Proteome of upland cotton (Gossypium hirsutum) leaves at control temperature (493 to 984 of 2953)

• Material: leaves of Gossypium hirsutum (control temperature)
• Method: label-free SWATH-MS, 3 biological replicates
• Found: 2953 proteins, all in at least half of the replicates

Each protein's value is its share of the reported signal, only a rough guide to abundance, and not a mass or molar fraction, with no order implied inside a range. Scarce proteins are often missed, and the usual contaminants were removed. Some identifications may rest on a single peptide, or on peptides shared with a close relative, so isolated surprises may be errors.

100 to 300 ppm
gene	protein name
A0A1U8HI05	
A0A1U8IFW5	
A0A1U8IQP3	
A0A1U8JAB0	
A0A1U8JB23	
A0A1U8JBY0	
A0A1U8JIK3	
A0A1U8JR79	
A0A1U8JUA1	
A0A1U8K544	
A0A1U8KFL0	
A0A1U8KQB3	
A0A1U8KWP8	
A0A1U8LI54	
A0A1U8LNL2	
A0A1U8LPN2	
A0A1U8LWB2	
A0A1U8M9V0	
A0A1U8MSC4	
A0A1U8MT87	
A0A1U8MVW5	
A0A1U8MWZ1	
A0A1U8N003	
A0A1U8N526	
A0A1U8N6U5	
A0A1U8NFU0	
A0A1U8NTM9	
A0A1U8P135	
A0A1U8P6Z6	
A0A1U8PL79	
AHAS	Acetolactate synthase
CAD1	Cinnamyl alcohol dehydrogenase
CHS2	Chalcone synthase
cob	Cytochrome b
CSD3s	Superoxide dismutase [Cu-Zn]
EF1A6	Elongation factor 1-alpha
GSK1	SKP1-like protein
LOC107885929	THO complex subunit 4A
LOC107886009	Mitochondrial import inner membrane translocase subunit
LOC107886024	Universal stress protein PHOS34
LOC107886209	Chaperone protein ClpC1, chloroplastic
LOC107886276	1-aminocyclopropane-1-carboxylate oxidase homolog 4
LOC107886397	Proteasome subunit beta
LOC107886581	Uncharacterized protein At4g28440
LOC107886698	Pyruvate dehydrogenase E1 component subunit beta
LOC107887018	Serpin-ZX
LOC107887050	phosphopyruvate hydratase
LOC107887089	Uncharacterized protein LOC107887089
LOC107887316	Malignant T-cell-amplified sequence 1 homolog
LOC107887435	14-3-3 protein 6
LOC107888342	Plant/F25P12-18 protein
LOC107888821	40S ribosomal protein S6
LOC107888887	Ureidoglycolate hydrolase
LOC107888900	60S ribosomal protein L14-2
LOC107889031	Proteasome subunit alpha type
LOC107889153	60S ribosomal protein L7-4
LOC107889272	60S ribosomal protein L7-4-like
LOC107889815	Probable steroid-binding protein 3
LOC107890605	Plastid lipid-associated protein 3, chloroplastic
LOC107891011	Glutathione S-transferase
LOC107891029	Arginine biosynthesis bifunctional protein ArgJ, chloroplastic
LOC107891511	NADH dehydrogenase [ubiquinone] 1 alpha subcomplex subunit 12
LOC107891954	Probable voltage-gated potassium channel subunit beta
LOC107892121	40S ribosomal protein S17
LOC107892181	Cytochrome c1-2, heme protein, mitochondrial isoform X1
LOC107892361	Mitochondrial outer membrane protein porin of 34 kDa
LOC107892631	4-hydroxy-4-methyl-2-oxoglutarate aldolase
LOC107893224	PITH domain-containing protein At3g04780
LOC107893369	Proteasome subunit alpha type
LOC107893403	40S ribosomal protein S14-3
LOC107893556	Mitochondrial outer membrane protein porin 4
LOC107894171	Costars family protein
LOC107894193	4-hydroxy-3-methylbut-2-enyl diphosphate reductase
LOC107894206	Histone H2A
LOC107894240	non-specific serine/threonine protein kinase
LOC107894299	D-3-phosphoglycerate dehydrogenase
LOC107894797	Probable aldo-keto reductase 1
LOC107894822	LOW QUALITY PROTEIN: probable aldo-keto reductase 1
LOC107894834	Probable aldo-keto reductase 1
LOC107895238	UTP--glucose-1-phosphate uridylyltransferase
LOC107895267	Probable bifunctional methylthioribulose-1-phosphate dehydratase/enolase-phosphatase E1 isoform X1
LOC107896456	Dynamin-related protein 12A isoform X1
LOC107896511	Monocopper oxidase-like protein SKU5
LOC107897037	Histidinol dehydrogenase, chloroplastic
LOC107897386	Large ribosomal subunit protein uL29c
LOC107897616	Thioredoxin H-type
LOC107897716	Red chlorophyll catabolite reductase, chloroplastic isoform X1
LOC107898405	inositol-3-phosphate synthase
LOC107898581	Annexin
LOC107898656	60S ribosomal protein L27a-3
LOC107898667	6,7-dimethyl-8-ribityllumazine synthase
LOC107898761	Dolichyl-diphosphooligosaccharide--protein glycosyltransferase 48 kDa subunit
LOC107898901	N-acyl-aliphatic-L-amino acid amidohydrolase
LOC107898942	NADPH-protochlorophyllide oxidoreductase
LOC107898951	Thioredoxin 1
LOC107899003	ATP synthase subunit beta
LOC107899247	signal-recognition-particle GTPase
LOC107899534	pyridoxal 5'-phosphate synthase (glutamine hydrolyzing)
LOC107899582	Importin subunit beta-1-like
LOC107900913	ATPase GET3A
LOC107901495	PITH domain-containing protein 1
LOC107901597	Leucine aminopeptidase 1
LOC107901766	2-C-methyl-D-erythritol 4-phosphate cytidylyltransferase
LOC107901787	beta-glucosidase
LOC107902055	Survival of motor neuron-related-splicing factor 30
LOC107903449	Dirigent protein
LOC107903514	NAD(P)H dehydrogenase (quinone)
LOC107903554	Norbelladine synthase
LOC107903665	Malate dehydrogenase
LOC107903742	Fruit protein pKIWI502
LOC107904061	Mitochondrial outer membrane protein porin of 36 kDa
LOC107904078	Dolichyl-diphosphooligosaccharide--protein glycosyltransferase subunit 1
LOC107904388	Beta-glucosidase BoGH3B
LOC107904720	Xylose isomerase
LOC107904880	50S ribosomal protein L21, chloroplastic
LOC107904952	7-methyl-GTP pyrophosphatase isoform X1
LOC107905675	Short-chain dehydrogenase/reductase SDRA isoform X1
LOC107906100	Chaperonin CPN60-like 2, mitochondrial
LOC107906261	RuBisCO large subunit-binding protein subunit alpha
LOC107906609	Thylakoid soluble phosphoprotein TSP9
LOC107906719	DNA damage-repair/toleration protein DRT100
LOC107906763	Uncharacterized protein
LOC107906952	La protein 1
LOC107907097	Thiol protease aleurain
LOC107907252	26S proteasome regulatory subunit 8 homolog A
LOC107908706	60S acidic ribosomal protein P2A
LOC107908720	phosphopyruvate hydratase
LOC107908764	Ferredoxin
LOC107908776	glucan endo-1,3-beta-D-glucosidase
LOC107908780	NADH dehydrogenase [ubiquinone] iron-sulfur protein 8-B, mitochondrial
LOC107908844	Mitotic checkpoint protein BUB3.2 isoform X1
LOC107908945	14-3-3 protein 6
LOC107908969	Chlorophyll a-b binding protein, chloroplastic
LOC107908997	Pyruvate kinase
LOC107909029	Succinate--CoA ligase [ADP-forming] subunit alpha, mitochondrial
LOC107909095	26S proteasome non-ATPase regulatory subunit 12 homolog A
LOC107909182	Small nuclear ribonucleoprotein E
LOC107910055	Pyrophosphate--fructose 6-phosphate 1-phosphotransferase subunit beta
LOC107910232	Probable enoyl-CoA hydratase 1, peroxisomal
LOC107910246	14-3-3-like protein B
LOC107910298	Localized to the inner membrane of the chloroplast-like
LOC107910300	Dolichyl-diphosphooligosaccharide--protein glycosyltransferase subunit 1
LOC107910311	Cytochrome b5
LOC107910553	Dihydrolipoyl dehydrogenase
LOC107911553	phosphoglucomutase (alpha-D-glucose-1,6-bisphosphate-dependent)
LOC107911639	DUF4057 domain-containing protein
LOC107911832	Probable mitochondrial-processing peptidase subunit beta, mitochondrial isoform X1
LOC107912075	60S ribosomal protein L7a
LOC107912205	GTP-binding protein YPTM2
LOC107912235	Protoporphyrinogen oxidase
LOC107912303	Uncharacterized protein
LOC107912464	Acetyl-CoA acetyltransferase, cytosolic 1
LOC107912776	Uncharacterized protein
LOC107913812	ATP phosphoribosyltransferase
LOC107913828	26S proteasome regulatory subunit 7A
LOC107913912	Cytochrome c oxidase subunit 5b-2, mitochondrial
LOC107914344	60S ribosomal protein L26-1
LOC107914359	Protein CURVATURE THYLAKOID 1D, chloroplastic
LOC107914841	Protein disulfide isomerase pTAC5, chloroplastic
LOC107915704	Short-chain dehydrogenase/reductase
LOC107915784	Eukaryotic translation initiation factor 6
LOC107915840	Uncharacterized protein isoform X1
LOC107916110	Uncharacterized protein At4g15545 isoform X3
LOC107916590	LOW QUALITY PROTEIN: 60S ribosomal protein L27a-3
LOC107917198	Epidermis-specific secreted glycoprotein EP1
LOC107917747	Malate dehydrogenase
LOC107917815	NAD(P)H dehydrogenase (quinone)
LOC107917864	Phosphoglycerate kinase
LOC107918454	Chalcone-flavonone isomerase family protein
LOC107919875	Tryptophan synthase
LOC107919942	Proteasome subunit beta
LOC107919978	Fructose-bisphosphate aldolase
LOC107920014	Hypersensitive-induced response protein 1
LOC107920028	Protein MODIFIER OF SNC1 11 isoform X1
LOC107920209	Diphosphomevalonate decarboxylase
LOC107920363	Rubisco accumulation factor 1.1, chloroplastic
LOC107920602	V-type proton ATPase subunit G
LOC107920684	Thioredoxin F-type, chloroplastic
LOC107920740	ACT domain-containing protein ACR
LOC107920828	Uncharacterized protein
LOC107921119	Probable plastid-lipid-associated protein 4, chloroplastic
LOC107921287	inorganic diphosphatase
LOC107922007	Gamma carbonic anhydrase 1, mitochondrial
LOC107922043	Transmembrane emp24 domain-containing protein p24beta2
LOC107922163	phosphoglucomutase (alpha-D-glucose-1,6-bisphosphate-dependent)
LOC107922229	T-complex protein 1 subunit epsilon
LOC107922297	Cell division protein FtsZ homolog 1, chloroplastic
LOC107922353	S-formylglutathione hydrolase
LOC107922367	Isoflavone reductase-like protein
LOC107922441	Proteasome subunit beta
LOC107922621	Protein TIC 22, chloroplastic
LOC107922802	Protease Do-like 1, chloroplastic
LOC107923008	Germin-like protein
LOC107923615	15.7 kDa heat shock protein, peroxisomal
LOC107923836	Probable NADH dehydrogenase [ubiquinone] 1 alpha subcomplex subunit 5, mitochondrial isoform X1
LOC107924040	Thiosulfate sulfurtransferase 18 isoform X2
LOC107924147	Cytochrome b-c1 complex subunit Rieske, mitochondrial
LOC107924246	Protein disulfide-isomerase
LOC107924291	L-dopachrome isomerase
LOC107924312	Nuclear transport factor 2 isoform X2
LOC107924317	L-ascorbate peroxidase
LOC107924402	Citrate synthase
LOC107924713	Chaperonin CPN60-2, mitochondrial isoform X2
LOC107924729	Chaperonin CPN60-2, mitochondrial
LOC107924743	Monothiol glutaredoxin-S10
LOC107924821	Carboxypeptidase
LOC107925008	Probable cinnamyl alcohol dehydrogenase 9 isoform X2
LOC107925141	Apoptosis inhibitor 5-like protein API5
LOC107925529	Secoisolariciresinol dehydrogenase
LOC107925874	Eukaryotic translation initiation factor 3 subunit E
LOC107926100	2-methylene-furan-3-one reductase
LOC107926280	RNA-binding KH domain-containing protein PEPPER isoform X1
LOC107926417	Pectinesterase
LOC107926441	40S ribosomal protein S17-like
LOC107926472	Carbonic anhydrase
LOC107927132	Mitochondrial dicarboxylate/tricarboxylate transporter DTC
LOC107927608	Copper transport protein ATX1
LOC107927994	Ras-related protein Rab7
LOC107928000	Glycine-rich RNA-binding protein GRP2A
LOC107928204	monodehydroascorbate reductase (NADH)
LOC107928242	(S)-ureidoglycine aminohydrolase cupin domain-containing protein
LOC107928399	2,4-dienoyl-CoA reductase [(3E)-enoyl-CoA-producing]
LOC107928430	Sm-like protein LSM36B
LOC107928902	Putative retinoblastoma binding protein
LOC107928970	glutamate--tRNA ligase
LOC107928988	Cyanate hydratase
LOC107929173	Acyl carrier protein
LOC107929630	10 kDa chaperonin 1, chloroplastic
LOC107929674	RGG repeats nuclear RNA binding protein A isoform X1
LOC107929798	Peptidyl-prolyl cis-trans isomerase CYP37, chloroplastic
LOC107929925	Bifunctional protein FolD 2
LOC107930000	PGR5-like protein 1B, chloroplastic
LOC107930054	Thylakoid lumenal 15 kDa protein 1, chloroplastic
LOC107930098	Pectin acetylesterase
LOC107930242	Protein ASPARTIC PROTEASE IN GUARD CELL 1
LOC107930395	MO25-like protein At5g47540
LOC107930396	Inositol-1-monophosphatase
LOC107930399	Obg-like ATPase 1
LOC107931188	ER membrane protein complex subunit 8/9 homolog
LOC107931602	Cytochrome b-c1 complex subunit 8
LOC107931933	60S acidic ribosomal protein P2A
LOC107932055	Complex III subunit II
LOC107932085	Protein phosphatase 1 regulatory inhibitor subunit PPP1R7 homolog
LOC107932150	Peptide-methionine (R)-S-oxide reductase
LOC107932416	40S ribosomal protein S14-2
LOC107932741	Sulfotransferase
LOC107932790	Lactoylglutathione lyase
LOC107932808	Peroxiredoxin Q, chloroplastic
LOC107933037	Uncharacterized protein YwkD
LOC107933119	Peptidyl-prolyl cis-trans isomerase
LOC107933246	Eukaryotic translation initiation factor 3 subunit J
LOC107933310	Xanthoxin dehydrogenase isoform X1
LOC107933531	Rhodanese-like domain-containing protein 4, chloroplastic
LOC107934016	Glyoxylate/succinic semialdehyde reductase 1
LOC107934109	EKC/KEOPS complex subunit Tprkb
LOC107934234	14-3-3-like protein A
LOC107934406	Glutathione peroxidase
LOC107934416	Actin-like
LOC107935704	DNA sliding clamp PCNA
LOC107935878	DNA-binding protein DDB_G0278111 isoform X3
LOC107935883	Prefoldin subunit 6
LOC107936043	E1 ubiquitin-activating enzyme
LOC107936148	Prefoldin subunit 3
LOC107936172	(S)-2-hydroxy-acid oxidase
LOC107936474	Tryptophan synthase alpha chain isoform X1
LOC107936989	Cytochrome b-c1 complex subunit 6
LOC107937391	DUF642 domain-containing protein
LOC107937572	L-ascorbate oxidase homolog
LOC107937945	Proteasome subunit beta
LOC107938280	50S ribosomal protein L13, chloroplastic
LOC107938599	Cytochrome b-c1 complex subunit 7
LOC107938668	Huntingtin-interacting protein K
LOC107938690	Protein CDI
LOC107939201	Sodium/calcium exchanger NCL
LOC107939206	Uncharacterized protein isoform X2
LOC107939223	Pinin
LOC107939256	Formate--tetrahydrofolate ligase
LOC107939473	Splicing factor 3B subunit 6-like protein
LOC107939646	Histone H2A
LOC107939885	Probable enoyl-CoA hydratase 2, mitochondrial isoform X1
LOC107940215	Tryptophan synthase alpha chain isoform X2
LOC107940645	inorganic diphosphatase
LOC107940684	Serpin-ZX
LOC107940742	Beta-xylosidase/alpha-L-arabinofuranosidase 2
LOC107941033	Mitochondrial pyruvate carrier
LOC107941084	Small ribosomal subunit protein uS17c
LOC107941273	Ribosomal protein
LOC107941590	Metacaspase-9
LOC107941612	sulfate adenylyltransferase
LOC107941895	Cathepsin B-like protease 3 isoform X2
LOC107942173	Ubiquitin-fold modifier-conjugating enzyme 1
LOC107942382	Polygalacturonase
LOC107942432	diaminopimelate decarboxylase
LOC107942500	Ubiquitin-like protein 5
LOC107942735	Sm protein F
LOC107943053	ATP synthase subunit delta', mitochondrial
LOC107943288	RNA helicase
LOC107943419	DUF642 domain-containing protein
LOC107943527	ornithine carbamoyltransferase
LOC107943566	Glycine-rich RNA-binding protein 2, mitochondrial
LOC107943709	Oxysterol-binding protein-related protein 3A
LOC107943924	14-3-3-like protein
LOC107944317	Nuclear transcription factor Y subunit C-1
LOC107945045	Eukaryotic translation initiation factor 4B3
LOC107945048	Peptidyl-prolyl cis-trans isomerase
LOC107945333	cysteine desulfurase
LOC107945393	Enoyl-[acyl-carrier-protein] reductase [NADH], chloroplastic
LOC107945533	ATP synthase subunit O, mitochondrial
LOC107945734	Peroxisomal and mitochondrial division factor 2-like
LOC107945922	Germin-like protein
LOC107946037	protein disulfide-isomerase
LOC107946167	Uncharacterized protein isoform X2
LOC107946218	Benzaldehyde dehydrogenase, mitochondrial
LOC107947071	Translation initiation factor IF-1, chloroplastic
LOC107948368	29 kDa ribonucleoprotein A, chloroplastic-like
LOC107948549	Alpha-mannosidase
LOC107948790	E2 ubiquitin-conjugating enzyme
LOC107948871	Protein SLOW GREEN 1, chloroplastic
LOC107948874	diaminopimelate epimerase
LOC107949661	Co-chaperone protein p23
LOC107949792	PLASMODESMATA CALLOSE-BINDING PROTEIN 2
LOC107950233	Universal stress protein PHOS32
LOC107950517	Thylakoid lumenal 19 kDa protein, chloroplastic
LOC107950574	Uncharacterized protein
LOC107950744	Ubiquitin-conjugating enzyme E2-17 kDa-like
LOC107951225	ATP synthase subunit gamma, mitochondrial
LOC107951354	peptidylprolyl isomerase
LOC107951835	ER membrane protein complex subunit 10
LOC107952020	PsbP domain-containing protein 4, chloroplastic
LOC107952158	Uridine 5'-monophosphate synthase
LOC107953056	fumarate hydratase
LOC107953209	Protein disulfide-isomerase 5-1
LOC107953284	60S acidic ribosomal protein P2-1
LOC107953391	Thioredoxin M3, chloroplastic isoform X3
LOC107953437	Plastidic glucose transporter 4 isoform X1
LOC107953489	Protein SPIRAL1-like 3
LOC107953545	UPF0426 protein At1g28150, chloroplastic
LOC107953648	Uncharacterized protein LOC107913167
LOC107953680	Translation initiation factor IF-3
LOC107953728	Glutathione peroxidase
LOC107953798	NADP-dependent glyceraldehyde-3-phosphate dehydrogenase
LOC107953812	Class V chitinase
LOC107953821	Pyrroline-5-carboxylate reductase
LOC107953969	Glutathione S-transferase DHAR3, chloroplastic
LOC107954030	Heterogeneous nuclear ribonucleoprotein 1
LOC107954150	Probable N-acetyl-gamma-glutamyl-phosphate reductase, chloroplastic
LOC107954295	Protein RETICULATA-RELATED 4, chloroplastic
LOC107954366	ATP-dependent Clp protease proteolytic subunit
LOC107954559	Probable plastid-lipid-associated protein 11, chloroplastic
LOC107954560	Uncharacterized protein
LOC107954759	Protein usf
LOC107954824	NADH dehydrogenase [ubiquinone] iron-sulfur protein 1, mitochondrial
LOC107954863	60S ribosomal protein L27
LOC107955062	glucan endo-1,3-beta-D-glucosidase
LOC107955090	phosphoserine transaminase
LOC107955164	60S acidic ribosomal protein P0
LOC107955588	peptidylprolyl isomerase
LOC107957074	Protein BLISTER isoform X2
LOC107957078	Glutamine synthetase
LOC107957186	60S ribosomal protein L38 isoform X2
LOC107957237	Selenoprotein F
LOC107957314	NLR family CARD domain-containing protein 3 isoform X1
LOC107957386	Chorismate synthase
LOC107957472	adenylate kinase
LOC107957651	Lactoylglutathione lyase
LOC107957914	Mitochondrial outer membrane protein porin 2
LOC107957957	Dihydroflavonol 4-reductase
LOC107958060	pyridoxal 5'-phosphate synthase (glutamine hydrolyzing)
LOC107958244	Thioredoxin-like protein CXXS1
LOC107958248	Thiamine thiazole synthase, chloroplastic
LOC107958611	Mitochondrial outer membrane protein porin of 34 kDa
LOC107958831	Pectinesterase inhibitor 3
LOC107958841	DUF985 domain-containing protein
LOC107958943	Nucleoid-associated protein At2g24020, chloroplastic
LOC107959115	Triosephosphate isomerase, cytosolic
LOC107959255	FHA domain-containing protein
LOC107959638	23 kDa subunit of oxygen evolving system of photosystem II
LOC107959722	ribose-phosphate diphosphokinase
LOC107959857	50S ribosomal protein L12, chloroplastic
LOC107960076	Uncharacterized protein At4g28440
LOC107960080	Mitochondrial outer membrane protein porin of 36 kDa
LOC107960250	Coatomer subunit zeta
LOC107960407	Outer envelope pore protein 24A, chloroplastic
LOC107960408	Deoxyuridine 5'-triphosphate nucleotidohydrolase
LOC107960419	phosphopantothenoylcysteine decarboxylase
LOC107961044	NADH dehydrogenase [ubiquinone] flavoprotein 2, mitochondrial
LOC107961664	Leucine aminopeptidase 1
LOC107961815	Ras-related protein RABF2b
LOC107961836	(S)-2-hydroxy-acid oxidase
LOC107961968	Probable dolichyl-diphosphooligosaccharide--protein glycosyltransferase subunit 3B
LOC107962236	Glyceraldehyde-3-phosphate dehydrogenase
LOC107962310	Uncharacterized protein LOC107962310
LOC107962449	DUF4057 domain-containing protein
LOC107962490	Ubiquitin-fold modifier 1
LOC107962779	60S ribosomal protein L12-3
LOC107962933	5-methyltetrahydropteroyltriglutamate--homocysteine S-methyltransferase
LOC107962973	Glutathione peroxidase
LOC107963722	NADH-ubiquinone oxidoreductase 20.9 kDa subunit
LOC107963759	Replication factor C subunit 2
LOC121212221	Cyclase-like protein 2
LTP	Non-specific lipid-transfer protein
PLDalpha	Phospholipase D
ppo	Polyphenol oxidase
psmB1	Proteasome subunit beta
Q6DXU0	Putative GTP-binding protein
Q7XAS4	Transaldolase
rps3	Small ribosomal subunit protein uS3c
SGAT	alanine--glyoxylate transaminase
TCTP1	Translationally controlled tumor protein
TPS5	(+)-delta-cadinene synthase
TUA8	Tubulin alpha chain
UBQ7	Ubiquitin extension protein
UGPase	UTP--glucose-1-phosphate uridylyltransferase

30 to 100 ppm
gene or accession	protein
A0A1U8IAI8	
A0A1U8IGV5	
A0A1U8IXL8	
A0A1U8KVP1	
A0A1U8LB79	
A0A1U8N331	
A0A1U8NDN5	
atp4	ATP synthase protein MI25
C4PBL7	beta-fructofuranosidase
D2D330	Lactoylglutathione lyase
FSltp1	Non-specific lipid-transfer protein
H2D5S4	Aspartate aminotransferase
LOC107886428	Nuclear transport factor 2B isoform X1
LOC107887098	ATP synthase subunit gamma, mitochondrial
LOC107888646	peptidylprolyl isomerase
LOC107888918	shikimate dehydrogenase (NADP(+))
LOC107889178	N-carbamoylputrescine amidase
LOC107889577	Secoisolariciresinol dehydrogenase
LOC107890355	Actin-like
LOC107891399	Dicarboxylate transporter 1, chloroplastic
LOC107892251	Heterogeneous nuclear ribonucleoprotein 1 isoform X1
LOC107893611	Cinnamoyl-CoA reductase 1 isoform X2
LOC107896221	Nascent polypeptide-associated complex subunit alpha-like protein 1
LOC107896412	Eukaryotic translation initiation factor 3 subunit L
LOC107899633	glutathione transferase
LOC107903864	Glycine-rich protein
LOC107904186	NifU-like protein 4, mitochondrial
LOC107904427	Annexin D4
LOC107906636	Superoxide dismutase [Cu-Zn]
LOC107906851	Aspartate aminotransferase
LOC107908864	Thioredoxin domain-containing protein 9 homolog
LOC107908922	Coiled-coil-helix-coiled-coil-helix domain-containing protein 10, mitochondrial
LOC107909090	histidine--tRNA ligase
LOC107909217	NHP2-like protein 1
LOC107911232	Lamin-like protein
LOC107911579	Cysteine synthase
LOC107913327	Protein TRI1
LOC107914190	glutathione transferase
LOC107914445	Ultraviolet-B receptor UVR8
LOC107916081	ATP synthase subunit delta', mitochondrial
LOC107920503	transaldolase
LOC107920641	Cell division protein FtsZ homolog 1, chloroplastic
LOC107924547	DeSI-like protein At4g17486
LOC107926533	dihydrolipoyl dehydrogenase
LOC107927126	Transcription factor Pur-alpha 1 isoform X2
LOC107927224	Large ribosomal subunit protein eL22
LOC107927259	Eukaryotic translation initiation factor 3 subunit A
LOC107928218	Uncharacterized protein LOC107925677
LOC107930386	H(+)-exporting diphosphatase
LOC107931375	Nucleoside diphosphate kinase
LOC107935464	60S ribosomal protein L35a-1
LOC107936427	Hydroxymethylglutaryl-CoA synthase
LOC107937498	Nucleolar protein 10
LOC107937923	COP9 signalosome complex subunit 5a isoform X1
LOC107937933	Transcription initiation factor TFIID subunit 10
LOC107940278	peptidylprolyl isomerase
LOC107942751	U6 snRNA-associated Sm-like protein LSm8
LOC107942796	Biotin carboxylase
LOC107943169	Uncharacterized protein LOC107943169
LOC107945095	RNA-binding protein Y14
LOC107945243	Epidermal growth factor receptor substrate 15
LOC107945257	threonine--tRNA ligase
LOC107946782	phosphomevalonate kinase
LOC107949077	Eukaryotic translation initiation factor 4B3
LOC107949806	Small ribosomal subunit protein uS5
LOC107950133	Luminal binding protein
LOC107953938	N6-adenosine-methyltransferase non-catalytic subunit MTB
LOC107954720	glucan endo-1,3-beta-D-glucosidase
LOC107955772	Serine/threonine-protein phosphatase 4 regulatory subunit 2 isoform X1
LOC107957395	S12
LOC107957407	Carboxypeptidase
LOC107958106	26S proteasome non-ATPase regulatory subunit 14 homolog
LOC107958236	sulfate adenylyltransferase
LOC107958363	Subtilisin-like protease SBT1.4
LOC107958851	Omega-amidase, chloroplastic
LOC107961710	peptidylprolyl isomerase
LOC107961821	pyruvate dehydrogenase (acetyl-transferring)
LOC107961992	ATP synthase gamma chain, chloroplastic
PGIPL	DNA-damage-repair/toleration protein DRT100-like precursor